# I79_024017 (Protein FAM111A) in Cricetulus griseus [G3IJI2]

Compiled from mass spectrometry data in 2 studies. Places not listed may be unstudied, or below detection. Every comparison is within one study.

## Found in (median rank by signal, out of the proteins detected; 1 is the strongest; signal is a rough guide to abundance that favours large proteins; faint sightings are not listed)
• CHO-K1 cells — rank 1300 of 3000 (1 study)
• CHO-K1GS cells — rank 2100 of 4700 (1 study)

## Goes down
• non-antibody-producing CHO-K1GS cells grown in shake-flask culture; stationary phase (168 h) vs exponential growth phase (96 h): 1.5× (n=4)